**Caenorhabditis elegans mrpl-42 Large ribosomal subunit protein mL42 [G5EFZ7]**

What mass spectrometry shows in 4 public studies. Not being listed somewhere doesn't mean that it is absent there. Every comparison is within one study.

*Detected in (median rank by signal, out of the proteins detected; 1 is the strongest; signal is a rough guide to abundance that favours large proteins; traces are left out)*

• whole animal | no. 1800 of 5500 (2 studies, 180 to 3400)
• gonad | no. 1800 of 2700 (1 study)
• whole organism | no. 2700 of 3800 (1 study)